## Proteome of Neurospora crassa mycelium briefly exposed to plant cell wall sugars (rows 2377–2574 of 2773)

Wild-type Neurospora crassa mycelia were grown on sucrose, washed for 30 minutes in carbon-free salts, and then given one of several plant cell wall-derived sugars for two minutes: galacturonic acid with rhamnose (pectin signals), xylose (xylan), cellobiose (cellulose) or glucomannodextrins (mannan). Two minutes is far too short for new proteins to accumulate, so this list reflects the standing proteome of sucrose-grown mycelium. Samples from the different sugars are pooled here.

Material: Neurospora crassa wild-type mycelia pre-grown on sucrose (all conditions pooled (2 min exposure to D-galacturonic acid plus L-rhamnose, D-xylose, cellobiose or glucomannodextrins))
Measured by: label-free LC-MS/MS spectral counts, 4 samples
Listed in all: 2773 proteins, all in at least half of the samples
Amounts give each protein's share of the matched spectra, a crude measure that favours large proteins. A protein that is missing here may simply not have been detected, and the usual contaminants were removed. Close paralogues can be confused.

ham-4 (FHA domain-containing protein) [Q7SDL6]: 43 ppm; ham-2 (Hyphal anastamosis protein 2) [V5IL46]: 43 ppm; NCU02468 (Longevity-assurance protein) [Q7SG95]: 43 ppm; gst-4 (Glutathione S-transferase-4) [A7UWV5]: 43 ppm; pmb (Arginine transporter) [Q7S8G5]: 43 ppm; NCU00590 (Pyridoxamine 5'-phosphate oxidase N-terminal domain-containing protein) [Q7SI61]: 43 ppm; NCU02335 (Short chain dehydrogenase) [V5IKM1]: 43 ppm; yif1 (Protein YIF1) [Q7SI28]: 43 ppm; NCU02255 (N-acetylglucosaminyl transferase component Gpi1) [V5IL40]: 43 ppm; NCU01278 (ZW10 C-terminal helical domain-containing protein) [V5ILM0]: 43 ppm; NCU06349 (Uncharacterized protein) [Q7S9V7]: 43 ppm; un-17 (Poly(A) polymerase) [Q7S2Y6]: 43 ppm; NCU11196 (3-hydroxyacyl-CoA dehydrogenase) [A7UVX8]: 43 ppm; NCU06465 (SUR2) [Q7RYV4]: 43 ppm; NCU07590 (Ser/Thr protein phosphatase) [Q7SBG6]: 43 ppm; NCU00335 (Pre-mRNA-splicing factor cwc15) [Q7RZM9]: 43 ppm; NCU09161 (Protein DOM34 homolog) [Q7S354]: 43 ppm; pex7 (Peroxin-7) [Q1K8F8]: 43 ppm.
NCU06265 (Uncharacterized protein) [Q7SB48]: 43 ppm; NCU02609 (E3 ubiquitin-protein ligase UBR1-like winged-helix domain-containing protein) [V5IP88]: 43 ppm; pex31 (Peroxisomal membrane protein PEX31) [V5IKX2]: 43 ppm, detected in 3 of 4; naf-2 (Nucleosome assembly factor-2) [Q1K7A9]: 43 ppm, detected in 3 of 4; NCU06776 (Nuclear envelope protein) [Q1K8Z4]: 43 ppm, detected in 3 of 4; NCU10618 (AP complex subunit sigma) [A7UWQ5]: 43 ppm; NCU10002 (Uncharacterized protein) [Q7S0N8]: 43 ppm, detected in 3 of 4; NCU06029 (Pantetheine-phosphate adenylyltransferase family protein) [Q7S4F6]: 43 ppm, detected in 3 of 4; NCU05750 (ribonuclease H) [Q7S4S2]: 43 ppm, detected in 3 of 4; stk-34 (non-specific serine/threonine protein kinase) [Q7S622]: 43 ppm, detected in 3 of 4; NCU08110 (Vacuolar transporter chaperone complex subunit 4) [Q7SCX0]: 43 ppm, detected in 3 of 4; pkr1 (ER membrane protein) [Q7SE67]: 43 ppm, detected in 3 of 4; NCU00595 (ubiquitinyl hydrolase 1) [Q7SI56]: 43 ppm, detected in 3 of 4; tim22 (Mitochondrial import inner membrane translocase subunit tim22) [Q9C1E8]: 43 ppm; NCU16026 (ATP synthase subunit a) [M1RV38]: 43 ppm; amyc (LIM and Rho-GAP domain-containing protein) [Q7SH40]: 43 ppm; NCU04227 (Uncharacterized protein) [Q1K6U6]: 43 ppm; NCU02780 (U2 small nuclear ribonucleoprotein B) [Q7SE14]: 43 ppm, detected in 3 of 4.
NCU07434 (Short-chain dehydrogenase/reductase SDR) [Q7SF19]: 43 ppm, detected in 3 of 4; NCU01904 (2-deoxy-D-gluconate 3-dehydrogenase) [Q7SHA2]: 43 ppm, detected in 3 of 4; NCU06409 (Ribosome biogenesis protein Kri1) [Q7RWE9]: 43 ppm; NCU01782 (Ras guanyl-nucleotide exchange factor RasGEF) [Q7RYJ8]: 43 ppm; NCU06959 (PWI domain-containing protein) [Q7SAJ0]: 43 ppm; NCU06353 (5-formyltetrahydrofolate cyclo-ligase) [Q7S9V3]: 43 ppm, detected in 3 of 4; NCU07699 (CCCH zinc finger and RRM domain-containing protein) [Q7S9K6]: 43 ppm, detected in 3 of 4; NCU03883 (Vacuolar transporter chaperone 1) [Q7RXG7]: 43 ppm; NCU02532 (NEDD8-activating enzyme E1 catalytic subunit) [V5IRG0]: 43 ppm, detected in 3 of 4; NCU01388 (Alpha-1,2-mannosyltransferase) [Q1K6Z7]: 43 ppm, detected in 3 of 4; NCU01167 (BCAS2 family protein) [Q1K864]: 43 ppm, detected in 3 of 4; cbs-1 (Trimethyllysine dioxygenase) [Q96UB1]: 43 ppm; NCU04794 (Tudor domain-containing protein) [Q7S6P1]: 43 ppm, detected in 3 of 4; mic-13 (Mitochondrial glycine transporter) [Q96U08]: 43 ppm; NCU09001 (poly(A)-specific ribonuclease) [Q7S2W9]: 43 ppm, detected in 3 of 4; cpr-1 (Cysteine protease 1) [Q7S3X7]: 43 ppm, detected in 3 of 4; rib-5 (Riboflavin synthase) [Q7SD50]: 43 ppm, detected in 3 of 4; NCU16377 (Oligoribonuclease) [V5IQX0]: 43 ppm, detected in 3 of 4.
cfd1 (Cytosolic Fe-S cluster assembly factor cfd1) [Q8X0F1]: 43 ppm; TSR3 (18S rRNA aminocarboxypropyltransferase) [Q7S5I3]: 43 ppm, detected in 3 of 4; NCU09706 (DNA ligase) [Q7S2S0]: 43 ppm, detected in 3 of 4; rex-4 (RNA exonuclease 4) [Q7S9B7]: 43 ppm; NCU06395 (Vps72/YL1 C-terminal domain-containing protein) [Q7S9F2]: 43 ppm; NCU05999 (Protein farnesyltransferase subunit beta) [Q7S2F7]: 43 ppm, detected in 3 of 4; NCU01065 (Ammonium transporter) [Q1K8A3]: 43 ppm, detected in 3 of 4; NCU05422 (E3 ubiquitin-protein ligase PEP5) [Q7SC32]: 43 ppm, detected in 3 of 4; NCU03086 (HpcH/HpaI aldolase/citrate lyase family protein) [Q7SDS4]: 43 ppm, detected in 3 of 4; NCU05971 (Xaa-Pro aminopeptidase) [Q7S034]: 43 ppm; NCU03047 (Transcription initiation factor IIF subunit beta) [Q7SD24]: 43 ppm; NCU09466 (Potassium channel tetramerisation-type BTB domain-containing protein) [Q7SC14]: 43 ppm; NCU07858 (DUF498 domain-containing protein) [Q7SBV1]: 43 ppm; NCU16948 (Uncharacterized protein) [V5IL85]: 43 ppm; NCU01178 (6-phosphofructo-2-kinase/fructose-2, 6-bisphosphatase) [V5IMV9]: 43 ppm, detected in 3 of 4; ro-3 (Dynactin, 150 kDa isoform) [Q01397]: 43 ppm; NCU02547 (Thioredoxin-like fold domain-containing protein) [V5IQS2]: 43 ppm; NCU07883 (RRM domain-containing protein) [Q7SB10]: 43 ppm.
NCU03492 (Ceramide very long chain fatty acid hydroxylase) [Q7RW89]: 43 ppm, detected in 3 of 4; nkin-2 (Kinesin) [V5IMM6]: 43 ppm, detected in 3 of 4; NCU09642 (High affinity sulfate transporter 1) [V5IMX9]: 43 ppm; NCU02570 (WD domain-containing protein) [Q7SHP5]: 43 ppm; NCU08354 (DUF1776-domain-containing protein) [Q7SGR1]: 43 ppm; NCU02938 (Uncharacterized protein) [Q7SHG6]: 43 ppm; NCU02956 (Probable aspartic-type endopeptidase OPSB) [Q7SH13]: 43 ppm; NCU06838 (LisH domain-containing protein) [Q1K8X0]: 43 ppm, detected in 3 of 4; NCU07888 (DUF4112 domain-containing protein) [Q7SB06]: 43 ppm; hsf-1 (Heat-shock transcription factor-1) [Q7SBY0]: 43 ppm, detected in 3 of 4; NCU01665 (KH domain-containing protein) [V5IQ47]: 43 ppm, detected in 3 of 4; NCU08029 (Thiamine pyrophosphokinase) [Q7SAL2]: 43 ppm; hda-3 (histone deacetylase) [Q7SEB0]: 43 ppm; get-1 (Protein get-1) [Q7S0A1]: 43 ppm, detected in 3 of 4; NCU09048 (U4/U6 snRNA-associated-splicing factor PRP24) [Q7S1V1]: 43 ppm, detected in 3 of 4; NCU04302 (SUMO-conjugating enzyme UBC9) [Q1K772]: 43 ppm, detected in 3 of 4; NCU01854 (Vacuolar protein-sorting-associated protein 46) [V5IP73]: 43 ppm, detected in 3 of 4; NCU00789 (DUF221 domain-containing protein) [Q7SFU1]: 43 ppm, detected in 3 of 4.
NCU00155 (C6 transcription factor) [Q7RXQ3]: 43 ppm, detected in 3 of 4; NCU09756 (ATP-dependent RNA helicase) [Q7S0W1]: 43 ppm, detected in 3 of 4; NCU00074 (Uncharacterized protein) [Q7RX76]: 43 ppm, detected in 3 of 4; NCU03445 (Prolyl 4-hydroxylase) [Q1K5A8]: 43 ppm, detected in 3 of 4; NCU01595 (DDB1- and CUL4-associated factor 13) [F5HCE4]: 43 ppm, detected in 3 of 4; NCU06123 (Phosphoketolase) [Q7S5G5]: 43 ppm, detected in 3 of 4; tca-2 (Citrate synthase) [V5IQA3]: 43 ppm, detected in 3 of 4; NCU04786 (SNF2 family helicase/ATPase) [Q7S6P9]: 43 ppm; NCU01817 (DIL and Ankyrin domain-containing protein) [Q1K534]: 43 ppm; NCU01189 (UBA domain-containing protein) [Q1K848]: 43 ppm; NCU08988 (S-adenosyl-L-methionine-dependent methyltransferase) [Q7S2Y1]: 43 ppm; NCU04429 (Phosphatidate cytidylyltransferase, mitochondrial) [Q7RZ45]: 43 ppm, detected in 3 of 4; NCU09245 (PNPLA domain-containing protein) [Q7SF65]: 43 ppm, detected in 3 of 4; NCU06992 (Non-structural maintenance of chromosomes element 1 homolog) [Q7SAF8]: 43 ppm; NCU09257 (OPA3-domain-containing protein) [Q7SF53]: 43 ppm; NCU01882 (Purine transporter) [V5IRE8]: 43 ppm; NCU09895 (Thioesterase) [Q7S204]: 43 ppm; ndh-5 (NADH-ubiquinone oxidoreductase chain 5) [P05510]: 43 ppm.
trm8 (tRNA (guanine-N(7)-)-methyltransferase) [Q7RZC1]: 43 ppm; NCU08700 (Centrosomin N-terminal motif 1 domain-containing protein) [V5INI5]: 43 ppm; NCU04150 (Protein MAK16) [Q7S7U0]: 43 ppm; NCU04613 (HAD superfamily hydrolase) [Q7S2H1]: 43 ppm; hir-1 (Protein hir-1) [Q7RZI0]: 43 ppm; NCU04762 (Seipin) [Q7S691]: 43 ppm; NCU05757 (Nitrilase) [Q7S4R5]: 43 ppm, detected in 3 of 4; ssu-72 (RNA polymerase II subunit A C-terminal domain phosphatase ssu-72) [Q7SFY0]: 43 ppm; ada-2 (NCT transcriptional regulatory complex subunit B) [Q7SFL5]: 43 ppm; ysh-1 (Endoribonuclease ysh-1) [Q8WZS6]: 43 ppm; NCU01327 (M protein repeat protein) [Q1K7U4]: 43 ppm; B14D6.460 (Replication factor C subunit 5) [Q8X082]: 43 ppm; NCU16901 (Asl1-like glycosyl hydrolase catalytic domain-containing protein) [V5IN50]: 43 ppm; NCU09643 (Phosphatidate cytidylyltransferase) [Q7S279]: 43 ppm; NCU11287 (AB hydrolase-1 domain-containing protein) [A7UWH6]: 43 ppm; pmr-1 (Calcium-transporting ATPase) [Q1K905]: 43 ppm; NCU03538 (Deoxyribonuclease tatD) [F5HBP0]: 43 ppm; NCU01256 (Glutamine amidotransferase) [Q1K6R6]: 43 ppm.
NCU00109 (TipA protein) [U9W318]: 43 ppm; NCU07696 (Uncharacterized protein) [Q7S9K9]: 43 ppm; NCU05579 (Uncharacterized protein) [Q7S6Y4]: 43 ppm; rrg-2 (Transcription factor) [Q7S471]: 43 ppm; NCU00136 (Mitochondrial translation optimization protein) [Q7RWV7]: 43 ppm; NCU06715 (Hypercellular protein HypA) [Q1K6X6]: 43 ppm; NCU00332 (Uncharacterized protein) [Q7RZN2]: 43 ppm; NCU04092 (N-acylethanolamine amidohydrolase) [Q7RWL7]: 43 ppm; NCU01391 (Uncharacterized protein) [Q1K6Z4]: 43 ppm; NCU04124 (Protein CASP) [Q1K7M7]: 43 ppm; hat-6 (Histone acetyltransferase) [Q7S627]: 43 ppm; NCU03381 (Phosphatidate cytidylyltransferase) [F5HDG6]: 43 ppm; NCU05490 (Uncharacterized protein) [V5ILG8]: 43 ppm; NCU07988 (ATPase family AAA domain-containing protein 1) [Q7SAQ2]: 43 ppm; NCU03631 (NTF2 domain-containing protein) [Q1K7Q3]: 43 ppm, detected in 2 of 4; tvp-18 (Golgi apparatus membrane protein tvp-18) [Q7S693]: 43 ppm, detected in 2 of 4; NCU06912 (Ecp2 effector protein domain-containing protein) [Q7S3E1]: 43 ppm, detected in 2 of 4; NCU00633 (LYC1 C-terminal domain-containing protein) [Q7SI19]: 43 ppm, detected in 2 of 4.
NCU09533 (NAD binding Rossmann fold oxidoreductase) [Q7S061]: 43 ppm, detected in 2 of 4; NCU01330 (SacI domain-containing protein) [Q1K7U3]: 43 ppm, detected in 2 of 4; NCU01845 (Phosphoglycerate mutase family domain-containing protein) [V5IN65]: 43 ppm, detected in 2 of 4; NCU04783 (EH domain binding protein epsin 2) [Q7S626]: 43 ppm, detected in 2 of 4; NCU02098 (G/U mismatch-specific DNA glycosylase) [Q7SDB2]: 42 ppm, detected in 3 of 4; NCU00537 (Uncharacterized protein) [Q7SDK7]: 42 ppm, detected in 3 of 4; NCU02162 (SURF1-like protein) [Q7SEQ5]: 42 ppm, detected in 3 of 4; NCU00334 (Exosome complex component RRP45) [Q7RZN0]: 42 ppm, detected in 3 of 4; apg-9 (Autophagy-related protein 17) [Q872W1]: 42 ppm, detected in 3 of 4; 93G11.130 (Probable methionine--tRNA ligase, mitochondrial) [Q9C2H9]: 42 ppm, detected in 3 of 4; NCU16656 (ARM repeat-containing protein) [U9WGN9]: 42 ppm, detected in 3 of 4; gh1-1 (beta-glucosidase) [U9W8B8]: 42 ppm, detected in 3 of 4; NCU03211 (Autophagy protein) [Q7SGV8]: 42 ppm, detected in 3 of 4; NCU08941 (Calcium-binding mitochondrial carrier protein Aralar2) [Q1K6S1]: 42 ppm, detected in 3 of 4; NCU08729 (Transcription initiation factor TFIID subunit 10) [Q7SCG2]: 42 ppm, detected in 3 of 4; NCU03898 (ESCRT-II complex subunit VPS25) [F5HID6]: 42 ppm, detected in 3 of 4; NCU04549 (Cytochrome c oxidase assembly protein COX20, mitochondrial) [Q7RWE2]: 42 ppm, detected in 3 of 4; NCU01828 (Non-classical export protein 1) [Q7RXN1]: 42 ppm, detected in 3 of 4.
NCU06439 (Zinc finger protein) [Q7RYX8]: 42 ppm, detected in 3 of 4; NCU04845 (Phytanoyl-CoA dioxygenase) [Q7S6J0]: 42 ppm, detected in 3 of 4; NCU04557 (Uncharacterized protein) [Q7RWD4]: 42 ppm, detected in 3 of 4; NCU03385 (Uncharacterized protein) [Q1K5G3]: 42 ppm, detected in 3 of 4; NCU01785 (DNA-directed RNA polymerase III subunit RPC9) [Q1K4Q9]: 42 ppm, detected in 3 of 4; rrd-1 (Serine/threonine-protein phosphatase 2A activator 1) [Q7S6M5]: 42 ppm, detected in 3 of 4; efr-3 (Protein efr-3) [Q7SHX8]: 42 ppm, detected in 3 of 4; hsf-2 (HSF-type DNA-binding domain-containing protein) [Q7RV23]: 42 ppm, detected in 3 of 4; NCU10351 (pyridoxal kinase) [A7UXB4]: 42 ppm, detected in 3 of 4; NCU11279 (Glutamyl-tRNA synthetase) [A7UWF6]: 42 ppm, detected in 3 of 4; NCU06174 (Autophagy-related protein 101) [Q7SAR5]: 42 ppm, detected in 3 of 4; NCU01457 (ubiquitinyl hydrolase 1) [A3RNH9]: 42 ppm, detected in 3 of 4; NCU06076 (DUF1748-domain-containing protein) [V5IMF7]: 42 ppm, detected in 3 of 4; thi-4 (Thiamine-4) [U9W4I4]: 42 ppm, detected in 3 of 4; NCU06597 (Uncharacterized protein) [Q7S9R8]: 42 ppm, detected in 3 of 4; NCU03546 (Kinase) [Q1K5C9]: 42 ppm, detected in 3 of 4; cdc28 (Cyclin-dependent kinase 1) [Q7RVB3]: 42 ppm, detected in 3 of 4; NCU11030 (Cytochrome P450) [A7UVU5]: 42 ppm, detected in 3 of 4.
NCU00777 (Methyltransferase) [Q7SFV3]: 42 ppm, detected in 3 of 4; cao-2 (Carotenoid dioxygenase) [A7UXI1]: 42 ppm, detected in 3 of 4; vvd (Vivid PAS protein VVD) [Q1K5Y8]: 42 ppm, detected in 3 of 4; NCU04197 (CipC protein) [Q1K7D6]: 42 ppm, detected in 3 of 4; NCU04155 (Exosome component 1) [Q1K7K5]: 42 ppm, detected in 3 of 4; NCU09510 (N-acetylglucosaminylphosphatidylinositol deacetylase) [Q7S1Q5]: 42 ppm, detected in 3 of 4; NCU02734 (Citrate lyase beta subunit) [Q7SGB5]: 42 ppm, detected in 3 of 4; NCU06416 (Thymine dioxygenase) [Q7RYZ9]: 42 ppm, detected in 3 of 4; NCU02668 (Cell wall synthesis protein-Penicillium chrysogenum) [Q7SH61]: 42 ppm, detected in 3 of 4; NCU01225 (Ubiquitin-conjugating enzyme E2 1) [Q1K827]: 42 ppm, detected in 3 of 4; NCU07870 (DNA polymerase) [Q7SBT9]: 42 ppm, detected in 3 of 4; NCU01147 (Tyrosine decarboxylase) [F5HAE7]: 42 ppm, detected in 3 of 4; NCU07015 (Queuine tRNA-ribosyltransferase catalytic subunit 1) [V5IQK1]: 42 ppm, detected in 3 of 4; cys-12 (Cysteine synthase 2) [Q7SHQ1]: 42 ppm, detected in 3 of 4; lea-1 (U2 small nuclear ribonucleoprotein A') [Q7S9P4]: 42 ppm, detected in 3 of 4; NCU07290 (Nuclear localization protein) [Q7S977]: 42 ppm, detected in 3 of 4; nst-2 (NAD-dependent protein deacetylase) [Q7SCL4]: 42 ppm, detected in 3 of 4; NCU09478 (CENP-S complex centromere protein X) [Q7SC05]: 42 ppm, detected in 3 of 4.